== BT_1499 – DNA-binding protein HU in Bacteroides thetaiotaomicron ==

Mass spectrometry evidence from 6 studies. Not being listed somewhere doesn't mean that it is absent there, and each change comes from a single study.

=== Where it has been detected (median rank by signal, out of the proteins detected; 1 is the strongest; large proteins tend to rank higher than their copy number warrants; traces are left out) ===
• cultured cells (Bacteroides thetaiotaomicron with Agathobacter rectalis)	rank 50 of 2000 (1 study)
• cultured cells	rank 82 of 1900 (4 studies, 56 to 480)

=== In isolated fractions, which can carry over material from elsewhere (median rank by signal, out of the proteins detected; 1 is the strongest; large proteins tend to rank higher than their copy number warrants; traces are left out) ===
• cultured cells, membranes	rank 99 of 3200 (1 study)

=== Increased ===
• outer membrane vesicles from cultures of Bacteroides thetaiotaomicron VPI-5482; glucose-6-phosphate dehydrogenase (BT1221) deletion vs wild type: 2.7x (n=5)

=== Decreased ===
• whole cells of Bacteroides thetaiotaomicron VPI-5482; rokA deletion in ppGpp0 background vs ppGpp0 alone: 1.7x (n=6)